# atpG (ATP synthase gamma chain), Pseudomonas putida

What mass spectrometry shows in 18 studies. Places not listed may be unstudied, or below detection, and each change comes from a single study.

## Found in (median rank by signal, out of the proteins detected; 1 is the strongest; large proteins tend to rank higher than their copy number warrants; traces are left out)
* cultured cells  rank 140 of 2000 (17 studies, middle half 120 to 150)

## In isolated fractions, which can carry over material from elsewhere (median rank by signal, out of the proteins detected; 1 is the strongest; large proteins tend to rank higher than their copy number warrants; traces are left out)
* cultured cells, membranes  rank 240 of 2400 (1 study)

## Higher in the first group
* CRISPRi PP_0368+PP_0528+PP_0812 vs control strain [Pseudomonas putida KT2440 CRISPRi strains engineered for isoprenol production]: 1.6× (n=3)
* CRISPRi PP_0812+PP_0813 vs control strain [Pseudomonas putida KT2440 CRISPRi strains engineered for isoprenol production]: 1.5× (n=3)

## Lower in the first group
* isoprenol vs no isoprenol [Pseudomonas putida KT2440 strain HGL0640 cultured in M9 glucose medium]: 1.6× (n=3)